== yqhL Uncharacterized protein YqhL, Bacillus subtilis ==

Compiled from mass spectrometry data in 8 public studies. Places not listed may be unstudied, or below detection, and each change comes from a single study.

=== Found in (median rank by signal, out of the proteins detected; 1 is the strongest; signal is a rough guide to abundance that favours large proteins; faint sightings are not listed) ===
- cultured cells	rank 340 of 1700 (6 studies, 250 to 680)
- pellicle biofilm	rank 580 of 2500 (1 study)
- spores	rank 880 of 1300 (1 study)

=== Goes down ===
- Bacillus subtilis PY79 cells with clean deletion of rsbRA-rsbS and all other stressosome components | 3% ethanol (60 min) vs untreated, in stressosome deletion strain | 1.7× (n=3)
- Bacillus subtilis PY79 cells with stop codons in rsbRA and rsbS and deletion of other stressosome components | 3% ethanol (60 min) vs untreated, in rsbRA/rsbS stop-codon strain | 1.9× (n=3)
- Bacillus subtilis cultures grown in LB medium at 37 °C | 60 min at 54 °C vs before heat shock, ymcA deletion | 2.8× (n=3)
- Bacillus subtilis 168 cells grown in LB | transition phase vs late exponential phase, wild type | 1.5× (n=4)